**Sus scrofa P2RX4 P2X purinoceptor**

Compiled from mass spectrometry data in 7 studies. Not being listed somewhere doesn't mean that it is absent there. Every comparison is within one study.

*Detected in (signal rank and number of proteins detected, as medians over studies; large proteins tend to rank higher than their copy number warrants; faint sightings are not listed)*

pituitary gland | #1900 of 6400 (1 study)
distal colon | #1300 of 3200 (1 study)
stomach fundus | #1200 of 2400 (1 study)
pancreatic ductal organoids | #2800 of 8300 (1 study)
cecum | #2000 of 3500 (1 study)
pancreas | #2900 of 6500 (2 studies, 2200 to 3500)
liver | #3000 of 5600 (1 study)
anterior pituitary cells | #3500 of 6400 (1 study)